Keratinocyte proteome in DRESS compared with healthy human skin

Keratinocytes were laser-microdissected from paraffin-embedded skin biopsies and analysed by label-free mass spectrometry. The biopsies came from patients with DRESS (drug reaction with eosinophilia and systemic symptoms) and from healthy people. DRESS is a severe, delayed, T-cell-mediated drug hypersensitivity with rash, eosinophilia and internal organ involvement.

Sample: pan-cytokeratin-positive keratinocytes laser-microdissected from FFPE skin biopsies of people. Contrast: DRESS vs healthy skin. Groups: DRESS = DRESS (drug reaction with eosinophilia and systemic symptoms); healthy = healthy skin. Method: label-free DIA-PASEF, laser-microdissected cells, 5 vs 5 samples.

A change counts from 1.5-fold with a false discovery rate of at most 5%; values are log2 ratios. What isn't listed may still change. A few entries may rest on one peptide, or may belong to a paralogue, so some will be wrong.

Of 3917 proteins tested, 87 were higher and 36 lower in “DRESS” than in “healthy”.

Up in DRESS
{"symbol": "KRT16", "accession": "P08779", "description": "Keratin, type I cytoskeletal 16", "log2_ratio": "+5.2"}
{"symbol": "KRT6A", "accession": "P02538", "description": "Keratin, type II cytoskeletal 6A", "log2_ratio": "+3.4"}
{"symbol": "S100A8", "accession": "P05109", "description": "Protein S100-A8", "log2_ratio": "+3.4"}
{"symbol": "S100A9", "accession": "P06702", "description": "Protein S100-A9", "log2_ratio": "+3.3"}
{"symbol": "STAT1", "accession": "P42224", "description": "Signal transducer and activator of transcription 1-alpha/beta", "log2_ratio": "+2.8"}
{"symbol": "TYMP", "accession": "P19971", "description": "Thymidine phosphorylase", "log2_ratio": "+2.4"}
{"symbol": "OAS3", "accession": "Q9Y6K5", "description": "2'-5'-oligoadenylate synthase 3", "log2_ratio": "+2.4"}
{"symbol": "TAPBP", "accession": "O15533", "description": "Tapasin", "log2_ratio": "+2.1"}
{"symbol": "DDX60", "accession": "Q8IY21", "description": "Probable ATP-dependent RNA helicase DDX60", "log2_ratio": "+2.1"}
{"symbol": "SAMHD1", "accession": "Q9Y3Z3", "description": "Deoxynucleoside triphosphate triphosphohydrolase SAMHD1", "log2_ratio": "+2.0"}
{"symbol": "TAP1", "accession": "Q03518", "description": "Antigen peptide transporter 1", "log2_ratio": "+2.0"}
{"symbol": "GBP1", "accession": "P32455", "description": "Guanylate-binding protein 1", "log2_ratio": "+1.9"}
{"symbol": "FABP5", "accession": "Q01469", "description": "Fatty acid-binding protein 5", "log2_ratio": "+1.9"}
{"symbol": "APOL2", "accession": "Q9BQE5", "description": "Apolipoprotein L2", "log2_ratio": "+1.9"}
{"symbol": "TAP2", "accession": "Q03519", "description": "Antigen peptide transporter 2", "log2_ratio": "+1.9"}
{"symbol": "PARP14", "accession": "Q460N5", "description": "Protein mono-ADP-ribosyltransferase PARP14", "log2_ratio": "+1.8"}
{"symbol": "FGG", "accession": "P02679", "description": "Fibrinogen gamma chain", "log2_ratio": "+1.5"}
{"symbol": "PML", "accession": "P29590", "description": "Protein PML", "log2_ratio": "+1.5"}
{"symbol": "PARP9", "accession": "Q8IXQ6", "description": "Protein mono-ADP-ribosyltransferase PARP9", "log2_ratio": "+1.4"}
{"symbol": "ACTN1", "accession": "P12814", "description": "Alpha-actinin-1", "log2_ratio": "+1.4"}
{"symbol": "IFI35", "accession": "P80217", "description": "Interferon-induced 35 kDa protein", "log2_ratio": "+1.3"}
{"symbol": "PSME2", "accession": "Q9UL46", "description": "Proteasome activator complex subunit 2", "log2_ratio": "+1.3"}
{"symbol": "NAMPT", "accession": "P43490", "description": "Nicotinamide phosphoribosyltransferase", "log2_ratio": "+1.3"}
{"symbol": "PSMB10", "accession": "P40306", "description": "Proteasome subunit beta type-10", "log2_ratio": "+1.2"}
{"symbol": "APOBEC3F/APOBEC3D/APOBEC3C", "accession": "Q8IUX4", "description": "DNA dC->dU-editing enzyme APOBEC-3F", "log2_ratio": "+1.2"}
{"symbol": "CDH3", "accession": "P22223", "description": "Cadherin-3", "log2_ratio": "+1.2"}
{"symbol": "CTSC", "accession": "P53634", "description": "Dipeptidyl peptidase 1", "log2_ratio": "+1.2"}
{"symbol": "DUOX1", "accession": "Q9NRD9", "description": "Dual oxidase 1", "log2_ratio": "+1.1"}
{"symbol": "PSME1", "accession": "Q06323", "description": "Proteasome activator complex subunit 1", "log2_ratio": "+1.1"}
{"symbol": "EIF2AK2", "accession": "P19525", "description": "Interferon-induced, double-stranded RNA-activated protein kinase", "log2_ratio": "+1.1"}
{"symbol": "STAT2", "accession": "P52630", "description": "Signal transducer and activator of transcription 2", "log2_ratio": "+1.1"}
{"symbol": "PARP12", "accession": "Q9H0J9", "description": "Protein mono-ADP-ribosyltransferase PARP12", "log2_ratio": "+1.0"}
{"symbol": "RIGI", "accession": "O95786", "description": "Antiviral innate immune response receptor RIG-I", "log2_ratio": "+1.0"}
{"symbol": "SP100", "accession": "P23497", "description": "Nuclear autoantigen Sp-100", "log2_ratio": "+1.0"}
{"symbol": "HLA-A", "accession": "P04439", "description": "HLA class I histocompatibility antigen, A alpha chain", "log2_ratio": "+1.0"}
{"symbol": "GBP2", "accession": "P32456", "description": "Guanylate-binding protein 2", "log2_ratio": "+1.0"}
{"symbol": "TRIM14", "accession": "Q14142", "description": "Tripartite motif-containing protein 14", "log2_ratio": "+1.0"}
{"symbol": "HLA-E", "accession": "P13747", "description": "HLA class I histocompatibility antigen, alpha chain E", "log2_ratio": "+1.0"}
{"symbol": "UBE2L6", "accession": "O14933", "description": "Ubiquitin/ISG15-conjugating enzyme E2 L6", "log2_ratio": "+1.0"}
{"symbol": "LAP3", "accession": "P28838", "description": "Cytosol aminopeptidase", "log2_ratio": "+1.0"}
{"symbol": "CDK1", "accession": "P06493", "description": "Cyclin-dependent kinase 1", "log2_ratio": "+1.0"}
{"symbol": "TFRC", "accession": "P02786", "description": "Transferrin receptor protein 1", "log2_ratio": "+0.9"}
{"symbol": "DTX3L", "accession": "Q8TDB6", "description": "E3 ubiquitin-protein ligase DTX3L", "log2_ratio": "+0.9"}
{"symbol": "DSG3", "accession": "P32926", "description": "Desmoglein-3", "log2_ratio": "+0.9"}
{"symbol": "TRIM21", "accession": "P19474", "description": "E3 ubiquitin-protein ligase TRIM21", "log2_ratio": "+0.9"}
{"symbol": "MVP", "accession": "Q14764", "description": "Major vault protein", "log2_ratio": "+0.9"}
{"symbol": "SLC2A1", "accession": "P11166", "description": "Solute carrier family 2, facilitated glucose transporter member 1", "log2_ratio": "+0.9"}
{"symbol": "NLRX1", "accession": "Q86UT6", "description": "NLR family member X1", "log2_ratio": "+0.9"}
{"symbol": "IFI16", "accession": "Q16666", "description": "Gamma-interferon-inducible protein 16", "log2_ratio": "+0.8"}
{"symbol": "HLA-B", "accession": "P01889", "description": "HLA class I histocompatibility antigen, B alpha chain", "log2_ratio": "+0.8"}
{"symbol": "VSNL1", "accession": "P62760", "description": "Visinin-like protein 1", "log2_ratio": "+0.8"}
{"symbol": "CLEC2B", "accession": "Q92478", "description": "C-type lectin domain family 2 member B", "log2_ratio": "+0.8"}
{"symbol": "ALS2CL", "accession": "Q60I27", "description": "ALS2 C-terminal-like protein", "log2_ratio": "+0.8"}
{"symbol": "HLA-F", "accession": "P30511", "description": "HLA class I histocompatibility antigen, alpha chain F", "log2_ratio": "+0.8"}
{"symbol": "B2M", "accession": "P61769", "description": "Beta-2-microglobulin", "log2_ratio": "+0.8"}
{"symbol": "TRAFD1", "accession": "O14545", "description": "TRAF-type zinc finger domain-containing protein 1", "log2_ratio": "+0.7"}
{"symbol": "TUBB4A", "accession": "P04350", "description": "Tubulin beta-4A chain", "log2_ratio": "+0.7"}
{"symbol": "DERL1", "accession": "Q9BUN8", "description": "Derlin-1", "log2_ratio": "+0.7"}
{"symbol": "RRBP1", "accession": "Q9P2E9", "description": "Ribosome-binding protein 1", "log2_ratio": "+0.7"}
{"symbol": "CALR", "accession": "P27797", "description": "Calreticulin", "log2_ratio": "+0.7"}
{"symbol": "ASCC2", "accession": "Q9H1I8", "description": "Activating signal cointegrator 1 complex subunit 2", "log2_ratio": "+0.7"}
{"symbol": "RNF31", "accession": "Q96EP0", "description": "E3 ubiquitin-protein ligase RNF31", "log2_ratio": "+0.7"}
{"symbol": "PNP", "accession": "P00491", "description": "Purine nucleoside phosphorylase", "log2_ratio": "+0.7"}
{"symbol": "UBA3", "accession": "Q8TBC4", "description": "NEDD8-activating enzyme E1 catalytic subunit", "log2_ratio": "+0.7"}
{"symbol": "RETSAT", "accession": "Q6NUM9", "description": "All-trans-retinol 13,14-reductase", "log2_ratio": "+0.7"}
{"symbol": "RCN1", "accession": "Q15293", "description": "Reticulocalbin-1", "log2_ratio": "+0.7"}
{"symbol": "ARLN", "accession": "Q8WVX3", "description": "Sarcoplasmic/endoplasmic reticulum calcium ATPase regulator ARLN", "log2_ratio": "+0.7"}
{"symbol": "MYO1E", "accession": "Q12965", "description": "Unconventional myosin-Ie", "log2_ratio": "+0.7"}
{"symbol": "STAP2", "accession": "Q9UGK3", "description": "Signal-transducing adaptor protein 2", "log2_ratio": "+0.7"}
{"symbol": "HYOU1", "accession": "Q9Y4L1", "description": "Hypoxia up-regulated protein 1", "log2_ratio": "+0.6"}
{"symbol": "NBN", "accession": "O60934", "description": "Nibrin", "log2_ratio": "+0.6"}
{"symbol": "RTCA", "accession": "O00442", "description": "RNA 3'-terminal phosphate cyclase", "log2_ratio": "+0.6"}
{"symbol": "CIMAP1B", "accession": "A8MYP8", "description": "Ciliary microtubule associated protein 1B", "log2_ratio": "+0.6"}
{"symbol": "TJP2", "accession": "Q9UDY2", "description": "Tight junction protein 2", "log2_ratio": "+0.6"}
{"symbol": "PSME3", "accession": "P61289", "description": "Proteasome activator complex subunit 3", "log2_ratio": "+0.6"}
{"symbol": "ACOT7", "accession": "O00154", "description": "Cytosolic acyl coenzyme A thioester hydrolase", "log2_ratio": "+0.6"}
{"symbol": "SLC25A22", "accession": "Q9H936", "description": "Mitochondrial glutamate carrier 1", "log2_ratio": "+0.6"}
{"symbol": "PCYT1A", "accession": "P49585", "description": "Choline-phosphate cytidylyltransferase A", "log2_ratio": "+0.6"}
{"symbol": "HAT1", "accession": "O14929", "description": "Histone acetyltransferase type B catalytic subunit", "log2_ratio": "+0.6"}
{"symbol": "ZYX", "accession": "Q15942", "description": "Zyxin", "log2_ratio": "+0.6"}

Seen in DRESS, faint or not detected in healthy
{"gene": "MX1", "accession": "P20591", "name": "Interferon-induced GTP-binding protein Mx1", "replicates_detected": "5/5"}
{"gene": "ISG15", "accession": "P05161", "name": "Ubiquitin-like protein ISG15", "replicates_detected": "5/5"}
{"gene": "APOL3", "accession": "O95236", "name": "Apolipoprotein L3", "replicates_detected": "5/5"}
{"gene": "IFI44L", "accession": "Q53G44", "name": "Interferon-induced protein 44-like", "replicates_detected": "4/5"}
{"gene": "OAS1", "accession": "P00973", "name": "2'-5'-oligoadenylate synthase 1", "replicates_detected": "5/5"}
{"gene": "OASL", "accession": "Q15646", "name": "2'-5'-oligoadenylate synthase-like protein", "replicates_detected": "4/5"}
{"gene": "HERC6", "accession": "Q8IVU3", "name": "Probable E3 ubiquitin-protein ligase HERC6", "replicates_detected": "4/5"}

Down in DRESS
{"symbol": "KRT77", "protein_id": "Q7Z794", "description": "Keratin, type II cytoskeletal 1b", "log2_ratio": -1.8}
{"symbol": "FHL1", "protein_id": "Q13642", "description": "Four and a half LIM domains protein 1", "log2_ratio": -1.2}
{"symbol": "CLCA4", "protein_id": "Q14CN2", "description": "Calcium-activated chloride channel regulator 4", "log2_ratio": -1.1}
{"symbol": "CD1A", "protein_id": "P06126", "description": "T-cell surface glycoprotein CD1a", "log2_ratio": -1.0}
{"symbol": "ATP1B3", "protein_id": "P54709", "description": "Sodium/potassium-transporting ATPase subunit beta-3", "log2_ratio": -0.9}
{"symbol": "TMEM43", "protein_id": "Q9BTV4", "description": "Transmembrane protein 43", "log2_ratio": -0.9}
{"symbol": "CERT1", "protein_id": "Q9Y5P4", "description": "Ceramide transfer protein", "log2_ratio": -0.8}
{"symbol": "KRT19", "protein_id": "P08727", "description": "Keratin, type I cytoskeletal 19", "log2_ratio": -0.8}
{"symbol": "CPVL", "protein_id": "Q9H3G5", "description": "Probable serine carboxypeptidase CPVL", "log2_ratio": -0.8}
{"symbol": "APOE", "protein_id": "P02649", "description": "Apolipoprotein E", "log2_ratio": -0.8}
{"symbol": "CHP2", "protein_id": "O43745", "description": "Calcineurin B homologous protein 2", "log2_ratio": -0.8}
{"symbol": "GPD1L", "protein_id": "Q8N335", "description": "Glycerol-3-phosphate dehydrogenase 1-like protein", "log2_ratio": -0.8}
{"symbol": "DDAH1", "protein_id": "O94760", "description": "N(G),N(G)-dimethylarginine dimethylaminohydrolase 1", "log2_ratio": -0.8}
{"symbol": "TSPO", "protein_id": "P30536", "description": "Translocator protein", "log2_ratio": -0.8}
{"symbol": "PSMB5", "protein_id": "P28074", "description": "Proteasome subunit beta type-5", "log2_ratio": -0.7}
{"symbol": "GSK3B", "protein_id": "P49841", "description": "Glycogen synthase kinase-3 beta", "log2_ratio": -0.7}
{"symbol": "OPLAH", "protein_id": "O14841", "description": "5-oxoprolinase", "log2_ratio": -0.7}
{"symbol": "SH3BGRL", "protein_id": "O75368", "description": "Adapter SH3BGRL", "log2_ratio": -0.7}
{"symbol": "MPO", "protein_id": "P05164", "description": "Myeloperoxidase", "log2_ratio": -0.7}
{"symbol": "NIPSNAP2", "protein_id": "O75323", "description": "Protein NipSnap homolog 2", "log2_ratio": -0.7}
{"symbol": "DNAJB4", "protein_id": "Q9UDY4", "description": "DnaJ homolog subfamily B member 4", "log2_ratio": -0.7}
{"symbol": "H1-2", "protein_id": "P16403", "description": "Histone H1.2", "log2_ratio": -0.7}
{"symbol": "DHCR24", "protein_id": "Q15392", "description": "Delta(24)-sterol reductase", "log2_ratio": -0.7}
{"symbol": "NDRG2", "protein_id": "Q9UN36", "description": "Protein NDRG2", "log2_ratio": -0.6}
{"symbol": "DPYSL2", "protein_id": "Q16555", "description": "Dihydropyrimidinase-related protein 2", "log2_ratio": -0.6}
{"symbol": "OAT", "protein_id": "P04181", "description": "Ornithine aminotransferase, mitochondrial", "log2_ratio": -0.6}
{"symbol": "PALMD", "protein_id": "Q9NP74", "description": "Palmdelphin", "log2_ratio": -0.6}
{"symbol": "SERPINB2", "protein_id": "P05120", "description": "Plasminogen activator inhibitor 2", "log2_ratio": -0.6}
{"symbol": "SCCPDH", "protein_id": "Q8NBX0", "description": "Saccharopine dehydrogenase-like oxidoreductase", "log2_ratio": -0.6}
{"symbol": "CAV1", "protein_id": "Q03135", "description": "Caveolin-1", "log2_ratio": -0.6}
{"symbol": "GLUD1", "protein_id": "P00367", "description": "Glutamate dehydrogenase 1, mitochondrial", "log2_ratio": -0.6}
{"symbol": "H1-10", "protein_id": "Q92522", "description": "Histone H1.10", "log2_ratio": -0.6}
{"symbol": "MRI1", "protein_id": "Q9BV20", "description": "Methylthioribose-1-phosphate isomerase", "log2_ratio": -0.6}
{"symbol": "HEBP2", "protein_id": "Q9Y5Z4", "description": "Heme-binding protein 2", "log2_ratio": -0.6}
{"symbol": "PLCH2", "protein_id": "O75038", "description": "1-phosphatidylinositol 4,5-bisphosphate phosphodiesterase eta-2", "log2_ratio": -0.6}
{"symbol": "HSPA1A/HSPA1B", "protein_id": "P0DMV8", "description": "Heat shock 70 kDa protein 1A", "log2_ratio": -0.6}

The increases are dominated by interferon-stimulated proteins. MX1, ISG15, OAS1 and OASL were detected only in DRESS, and STAT1 rises about 7-fold. Antigen-processing components rise as well: TAP1, TAP2, tapasin, HLA-E, the immunoproteasome subunit PSMB10 and the proteasome activators PSME1 and PSME2. The stress keratins KRT16 and KRT6A and the alarmins S100A8 and S100A9 also rise, while the Langerhans cell marker CD1A is lower.